## bifunctional GMP synthase/glutamine amidotransferase protein (TGGT1_230450), Toxoplasma gondii [S7WIM0]

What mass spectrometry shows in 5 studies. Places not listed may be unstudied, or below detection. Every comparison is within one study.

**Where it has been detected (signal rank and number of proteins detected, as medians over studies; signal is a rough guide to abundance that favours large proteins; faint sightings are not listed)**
  tachyzoites  no. 320 of 4400 (3 studies, 310 to 420)
  cultured cells  no. 400 of 2600 (1 study)

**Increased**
  cultured human cells; Toxoplasma gondii infection vs uninfected: quantified only in infected (n=6)